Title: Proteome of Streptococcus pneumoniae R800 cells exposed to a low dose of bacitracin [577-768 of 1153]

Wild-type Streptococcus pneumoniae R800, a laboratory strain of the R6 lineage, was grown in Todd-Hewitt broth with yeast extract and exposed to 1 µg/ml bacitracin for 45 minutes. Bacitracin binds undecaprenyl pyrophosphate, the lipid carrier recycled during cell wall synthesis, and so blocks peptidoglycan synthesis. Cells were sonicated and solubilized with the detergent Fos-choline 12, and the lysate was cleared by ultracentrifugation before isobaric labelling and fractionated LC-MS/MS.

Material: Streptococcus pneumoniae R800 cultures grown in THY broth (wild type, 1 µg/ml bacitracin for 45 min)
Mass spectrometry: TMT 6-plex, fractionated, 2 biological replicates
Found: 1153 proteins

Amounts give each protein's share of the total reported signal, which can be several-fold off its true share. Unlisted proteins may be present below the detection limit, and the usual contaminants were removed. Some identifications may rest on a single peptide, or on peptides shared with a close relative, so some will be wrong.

577. SPD_0074, Phosphorylase, Pnp/Udp family protein, putative [A0A0H2ZP23]: 370 ppm
578. SPD_2036, Xaa-Pro dipeptidase [A0A0H2ZL95]: 360 ppm
579. trpB, Tryptophan synthase beta chain [Q04IY9]: 360 ppm
580. ilvE, Branched-chain-amino-acid aminotransferase [Q8DQB3]: 360 ppm
581. aroB, 3-dehydroquinate synthase [Q8DPD1]: 360 ppm
582. aguA, Putative agmatine deiminase [Q8DQ68]: 360 ppm
583. murN, Alanine-adding enzyme MurN [Q9L446]: 350 ppm
584. spr1318, N-acetyltransferase domain-containing protein [Q8CYK9]: 350 ppm
585. SPD_1037, Histidine triad protein [A0A0H2ZNB0]: 350 ppm
586. smpB, SsrA-binding protein [Q8DQ29]: 350 ppm
587. gatC, Aspartyl/glutamyl-tRNA(Asn/Gln) amidotransferase subunit C [Q04M40]: 340 ppm
588. murT, Lipid II isoglutaminyl synthase (glutamine-hydrolyzing) subunit MurT [Q8DNZ9]: 340 ppm
589. trpE, Anthranilate synthase component 1 [Q8DNM5]: 340 ppm
590. cinA, Putative competence-damage inducible protein [Q7ZAK3]: 340 ppm
591. mltG, Endolytic murein transglycosylase [Q8CYJ8]: 340 ppm
592. trmD, tRNA (guanine-N(1)-)-methyltransferase [Q04LC5]: 340 ppm
593. tarJ, Ribulose-5-phosphate reductase [Q8DPI3]: 340 ppm
594. mutX, Mutator mutT protein (7,8-dihydro-8-oxoguanine-triphosphatase) (8-oxo-dGTPase) [A0A0H2ZN52]: 340 ppm
595. spr0799, DUF4300 domain-containing protein [Q8CYX1]: 340 ppm
596. acoC, Dihydrolipoamide S-acetyltransferase [Q8DPQ9]: 340 ppm
597. spr1125, Cof family protein [Q8DPK0]: 330 ppm
598. SPD_1902, ABC transporter, ATP-binding/permease protein [A0A0H2ZRX9]: 330 ppm
599. prmA, Ribosomal protein L11 methyltransferase [Q8DNP4]: 330 ppm
600. sepF, Cell division protein SepF [Q04JA5]: 330 ppm
601. murE, UDP-N-acetylmuramoyl-L-alanyl-D-glutamate--L-lysine ligase [Q04JL8]: 330 ppm
602. SPD_0462, Uncharacterized protein [A0A0H2ZP80]: 330 ppm
603. addA, ATP-dependent helicase/nuclease subunit A [Q8DPR6]: 330 ppm
604. SPD_1837, Phosphotyrosine protein phosphatase [A0A0H2ZQ64]: 330 ppm
605. iR2, Response regulator [Q9F2F6]: 320 ppm
606. divIB, Cell division protein DivIB [Q8DQM0]: 320 ppm
607. spr0643, VOC domain-containing protein [Q8CZ01]: 320 ppm
608. livG, Branched-chain amino acid ABC transporter, ATP-binding protein [A0A0H2ZMY8]: 320 ppm
609. spr1941, Band 7 domain-containing protein [Q8CY68]: 320 ppm
610. SPD_0799, Type II restriction endonuclease DpnI [A0A0H2ZLR7]: 320 ppm
611. lacE, PTS system, lactose-specific IIBC component [Q8DPP5]: 320 ppm
612. amiD, Oligopeptide transport system permease protein AmiD [P0A4N0]: 320 ppm
613. dnaB, Replicative DNA helicase [A0A0H2ZNF7]: 310 ppm
614. spr0710, U32 family peptidase [Q8DQF0]: 310 ppm
615. recN, DNA repair protein RecN [Q8DPN3]: 310 ppm
616. atpC, ATP synthase epsilon chain [Q04N64]: 310 ppm
617. pflC, Pyruvate formate-lyase-activating enzyme [Q8DNE0]: 310 ppm
618. SPD_1027, Acetoin dehydrogenase, E1 component, beta subunit, putative [A0A0H2ZQ55]: 310 ppm
619. scpB, Segregation and condensation protein B [Q8DNI9]: 310 ppm
620. xseA, Exodeoxyribonuclease 7 large subunit [Q8DPM9]: 310 ppm
621. SPD_0867, O-methyltransferase [A0A0H2ZMH1]: 300 ppm
622. spr0430, Putative ABC transporter ATP-binding protein spr0430 [Q8DQY5]: 300 ppm
623. SPD_1927, Cation-transporting ATPase, E1-E2 family protein [A0A0H2ZRH7]: 300 ppm
624. SPD_1385, ABC transporter, ATP-binding protein [A0A0H2ZP78]: 300 ppm
625. rpoY, DNA-directed RNA polymerase subunit epsilon [Q04MU7]: 300 ppm
626. luxS, S-ribosylhomocysteine lyase [Q04MC2]: 300 ppm
627. asp23, Alkaline shock protein [Q8DR07]: 300 ppm
628. murG, UDP-N-acetylglucosamine--N-acetylmuramyl-(pentapeptide) pyrophosphoryl-undecaprenol N-acetylglucosamine transferase [Q8DQM1]: 300 ppm
629. SPD_1199, Glycosyl transferase, group 2 family protein [A0A0H2ZQJ6]: 300 ppm
630. hexB, DNA mismatch repair protein HexB [P0A3R2]: 290 ppm
631. SPD_1608, ABC transporter ATP-binding protein [A0A0H2ZP31]: 290 ppm
632. SPD_0774, SpoE family protein [A0A0H2ZQ12]: 290 ppm
633. rimM, Ribosome maturation factor RimM [Q04LC6]: 290 ppm
634. spr1623, Alkaline shock response membrane anchor protein AmaP [Q8CYD8]: 290 ppm
635. metE, 5-methyltetrahydropteroyltriglutamate--homocysteine methyltransferase [Q8DQT2]: 290 ppm
636. glgC, Glucose-1-phosphate adenylyltransferase [Q04KG7]: 290 ppm
637. glgA, Glycogen synthase [Q04KG5]: 290 ppm
638. SPD_0222, Phosphoglycerate mutase family protein [A0A0H2ZPG4]: 290 ppm
639. SPD_0152, Peptidase, M20/M25/M40 family protein [A0A0H2ZLI6]: 290 ppm
640. vex3, ABC transporter membrane-spanning permease-Pep export [Q8DQS2]: 290 ppm
641. glgB, 1,4-alpha-glucan branching enzyme GlgB [Q04KG8]: 290 ppm
642. spr0695, ABC transporter permeae [Q8DQF7]: 280 ppm
643. DEAD, DEAD RNA helicase [Q8DP61]: 280 ppm
644. spr0087, DUF4097 domain-containing protein [Q8CZB9]: 280 ppm
645. ABC-N, ABC transporter, ATP-binding protein [Q8DNL3]: 280 ppm
646. cps2N, dTDP-glucose 4,6-dehydratase [Q04MA3]: 280 ppm
647. ilvA, L-threonine dehydratase [A0A0H2ZPH6]: 270 ppm
648. SPD_1717, Membrane protein, putative [A0A0H2ZQ22]: 270 ppm
649. SPD_0180, UPF0297 protein SPD_0180 [Q04MP9]: 270 ppm
650. lacG2, 6-phospho-beta-galactosidase 2 [Q8DPP6]: 270 ppm
651. tsaD, tRNA N6-adenosine threonylcarbamoyltransferase [Q04MU2]: 270 ppm
652. trmB, tRNA (guanine-N(7)-)-methyltransferase [Q04LW5]: 270 ppm
653. uppS, Isoprenyl transferase [Q8DRB3]: 270 ppm
654. SPD_1620, Glycosyl transferase, putative [A0A0H2ZRD5]: 270 ppm
655. trkA, Trk transporter NAD+ binding protein-K+ transport [Q8DQY8]: 270 ppm
656. malD, Maltodextrin ABC transporter, permease protein [A0A0H2ZRM7]: 260 ppm
657. proV, ABC transporter ATP-binding protein-choline transporter [Q8DNJ8]: 260 ppm
658. cps2K, UDP-glucose 6-dehydrogenase [Q8CWT8]: 260 ppm
659. SPD_1286, TrmH family RNA methyltransferase group 3 [A0A0H2ZQV0]: 260 ppm
660. SPD_0585, Cystathionine beta-lyase [A0A0H2ZQT8]: 260 ppm
661. walR, Transcriptional regulatory protein WalR [Q8DPL7]: 250 ppm
662. spr0085, DUF4299 family protein [Q8CZC1]: 250 ppm
663. gmk, Guanylate kinase [Q8DNR5]: 250 ppm
664. ABC-NP, ABC transporter, ATP-binding protein [Q8DN72]: 250 ppm
665. spr0893, Foldase [Q8CYV2]: 250 ppm
666. spr0743, Methyltransferase small domain-containing protein [Q8DQC6]: 250 ppm
667. spr1409, S-transferase [Q8DP21]: 250 ppm
668. SPD_1405, DnaB/C C-terminal domain-containing protein [A0A0H2ZNT4]: 250 ppm
669. spr1955, Arginine deiminase [Q8DN31]: 250 ppm
670. spr1940, Transcriptional regulator, BglG family [Q8DN39]: 250 ppm
671. uvrC, UvrABC system protein C [Q8DQQ9]: 250 ppm
672. trpA, Tryptophan synthase alpha chain [Q04IZ0]: 240 ppm
673. ecfA1, Energy-coupling factor transporter ATP-binding protein EcfA1 [Q04HV7]: 240 ppm
674. licD1, 2-C-methyl-D-erythritol 4-phosphate cytidylyltransferase [Q9X4D4]: 240 ppm
675. sufS, Cysteine desulfurase [A0A0H2ZPW5]: 240 ppm
676. ecfA2, Energy-coupling factor transporter ATP-binding protein EcfA2 [Q8DMY0]: 240 ppm
677. SPD_1166, Glycosyl hydrolase family 32 N-terminal domain-containing protein [A0A0H2ZMT6]: 240 ppm
678. SPD_1423, Phosphomethylpyrimidine kinase, putative [A0A0H2ZPN3]: 240 ppm
679. uvrB, UvrABC system protein B [Q8DPK7]: 230 ppm
680. spr1226, Regulatory protein MsrR [Q8DPD6]: 230 ppm
681. spr0373, ManO [Q8DR21]: 230 ppm
682. tktN, Putative transketolase n-terminal section [Q8DN41]: 230 ppm
683. glnQ, ABC transporter ATP-binding protein-glutamine transport [Q8DP49]: 230 ppm
684. SPD_1391, YbbR-like lipoprotein, putative [A0A0H2ZR21]: 230 ppm
685. rlmH, Ribosomal RNA large subunit methyltransferase H [P0A4S4]: 230 ppm
686. sulA, Dihydropteroate synthase [P59655]: 230 ppm
687. SPD_0539, Ser/Thr protein phosphatase family protein [A0A0H2ZNG4]: 230 ppm
688. phoL, PhoH-like protein [Q8DQ46]: 220 ppm
689. rpe, Ribulose-phosphate 3-epimerase [Q8DND5]: 220 ppm
690. cpoA, Alpha-galactosylglucosyldiacylglycerol synthase [Q8DPV9]: 220 ppm
691. trpG, Anthranilate synthase component II (Glutamine amido-transferase) [Q8CWP5]: 220 ppm
692. SPD_1836, MORN repeat protein [A0A0H2ZPU8]: 220 ppm
693. rnhC, Ribonuclease HIII [P59660]: 220 ppm
694. SPD_1658, CBS domain protein [A0A0H2ZN00]: 220 ppm
695. tktC, Putative transketolase c-terminal section [Q8DN42]: 220 ppm
696. SPD_1979, Peptidase, M20/M25/M40 family protein [A0A0H2ZPW0]: 220 ppm
697. spr1875, LysM domain-containing protein [Q8DN78]: 220 ppm
698. rsmI, Ribosomal RNA small subunit methyltransferase I [Q8DQ55]: 220 ppm
699. spr1558, HTH gntR-type domain-containing protein [Q8DNT4]: 220 ppm
700. spr1003, CYTH domain-containing protein [Q8DPU3]: 210 ppm
701. ccrZ, Cell cycle regulator CcrZ [A0A0H2ZQL5]: 210 ppm
702. potA, Spermidine/putrescine import ATP-binding protein PotA [Q8DPC2]: 210 ppm
703. spr1356, TPR domain protein [Q8DP47]: 210 ppm
704. khpA, RNA-binding protein KhpA [A0A0H2ZMB4]: 210 ppm
705. spr1879, glutamate--cysteine ligase [Q8CY80]: 210 ppm
706. SPD_1061, Serine/threonine protein phosphatase [A0A0H2ZPY2]: 210 ppm
707. estA, Tributyrin esterase [Q8DQR2]: 210 ppm
708. dnaI, Primosomal protein DnaI [A0A0H2ZP53]: 210 ppm
709. rnc, Ribonuclease 3 [Q8DPJ8]: 210 ppm
710. SPD_0414, Membrane protein, putative [A0A0H2ZNN9]: 210 ppm
711. rimP, Ribosome maturation factor RimP [Q04LW4]: 200 ppm
712. mfd, Transcription-repair-coupling factor [Q8DRQ1]: 200 ppm
713. dnaE, DNA-directed DNA polymerase [Q8DQ86]: 200 ppm
714. spr0824, Cof family protein [Q8DQ66]: 200 ppm
715. spr0892, Nudix hydrolase domain-containing protein [Q8DQ17]: 200 ppm
716. SPD_0285, Glycosyl hydrolase, family protein 31 [A0A0H2ZNX8]: 200 ppm
717. rpmJ, Large ribosomal subunit protein bL36 [P0A496]: 200 ppm
718. rr07, Response regulator [Q8DRF5]: 200 ppm
719. SPD_0776, Aminotransferase, class V [A0A0H2ZMD8]: 200 ppm
720. mip, Alkyl hydroperoxide reductase AhpD [Q8DR24]: 200 ppm
721. spr0580, UPF0340 protein spr0580 [Q8DQN6]: 190 ppm
722. spr0494, protein adenylyltransferase [Q8CZ37]: 190 ppm
723. SPD_0588, Transcriptional regulator, putative [A0A0H2ZQ29]: 190 ppm
724. spr1416, Uncharacterized protein [Q8CYI5]: 190 ppm
725. spr1268, Methyl-accepting chemotaxis family domain-containing protein [Q8DPA4]: 190 ppm
726. rpoE, Probable DNA-directed RNA polymerase subunit delta [Q04LZ9]: 190 ppm
727. SPD_0657, Acetoin utilization protein AcuB, putative [A0A0H2ZPI9]: 190 ppm
728. ERS455152_00520, Cobyric acid synthase [A0A0T8G9R6]: 190 ppm
729. SPD_1875, Hydrolase, haloacid dehalogenase-like family protein [A0A0H2ZNZ3]: 190 ppm
730. spr1038, Transposase [Q8DPR8]: 190 ppm
731. entB, Isochorismatase [Q8DP02]: 190 ppm
732. galR, Galactose operon repressor [A0A0H2ZLH0]: 190 ppm
733. SPD_1922, N-acetyldiaminopimelate deacetylase [Q04I78]: 190 ppm
734. glnR, HTH-type transcriptional regulator glnR [G6LKW0]: 190 ppm
735. rsgA, Small ribosomal subunit biogenesis GTPase RsgA [A0A0H2ZNW0]: 180 ppm
736. spr1518, Phosphosugar-binding transcriptional regulator [Q8DNV4]: 180 ppm
737. SPD_0369, Uncharacterized protein [A0A0H2ZR51]: 180 ppm
738. nnrD, ADP-dependent (S)-NAD(P)H-hydrate dehydratase [A0A0H2ZPX2]: 180 ppm
739. spr1169, HD domain-containing protein [Q8DPG9]: 180 ppm
740. spr0091, Glycosyltransferase 2-like domain-containing protein [Q8DRJ3]: 180 ppm
741. rsuA, Pseudouridine synthase [Q8DRA1]: 180 ppm
742. nusB, Transcription antitermination protein NusB [Q04M45]: 180 ppm
743. bglH, 6-phospho-beta-glucosidase [Q8DQT9]: 180 ppm
744. sun, Ribosomal RNA small subunit methyltransferase B [A0A0H2ZQW9]: 180 ppm
745. udk, Uridine kinase [Q04KA9]: 180 ppm
746. SPD_0699, ASCH domain-containing protein [A0A0H2ZPX7]: 180 ppm
747. ribH, 6,7-dimethyl-8-ribityllumazine synthase [P66041]: 180 ppm
748. spr1189, YutG/PgpA domain-containing protein [Q8DPF6]: 180 ppm
749. SPD_1435, Bcl-2 family protein [A0A0H2ZN19]: 180 ppm
750. dinG, 3'-5' exonuclease DinG [Q8DQE9]: 170 ppm
751. hrcA, Heat-inducible transcription repressor HrcA [Q8DQW9]: 170 ppm
752. cbpF, Choline-binding protein F [Q8DR52]: 170 ppm
753. spr1319, DUF1836 domain-containing protein [Q8CYK8]: 170 ppm
754. spr1550, HTH cro/C1-type domain-containing protein [Q8DNT6]: 170 ppm
755. SPD_1767, Type II DNA modification methyltransferase, putative [A0A0H2ZQ24]: 170 ppm
756. spr0026, carbonic anhydrase [Q8DRN9]: 170 ppm
757. dhfR, Dihydrofolate reductase [A0A0T8S7R6]: 170 ppm
758. pth, Peptidyl-tRNA hydrolase [Q04N59]: 170 ppm
759. ruvA, Holliday junction branch migration complex subunit RuvA [Q04MQ9]: 170 ppm
760. spr0487, Aldose 1-epimerase [Q8CZ41]: 170 ppm
761. recJ, Single-stranded DNA-specific exonuclease, 5'-3 [Q8DQR4]: 160 ppm
762. SPD_1010, Glycogen synthase [A0A0H2ZRY9]: 160 ppm
763. spr0669, Endonuclease/exonuclease/phosphatase domain-containing protein [Q8CYZ8]: 160 ppm
764. frp, Homologue of NADPH-flavin oxidoreductase [Q8DNT5]: 160 ppm
765. thiM1, Hydroxyethylthiazole kinase 1 [Q8DQK5]: 160 ppm
766. murI, Glutamate racemase [P63641]: 160 ppm
767. malC, Maltodextrin ABC transporter, permease protein [A0A0H2ZMC6]: 160 ppm
768. SPD_0379, Transcriptional regulator, MarR family protein [A0A0H2ZNZ9]: 160 ppm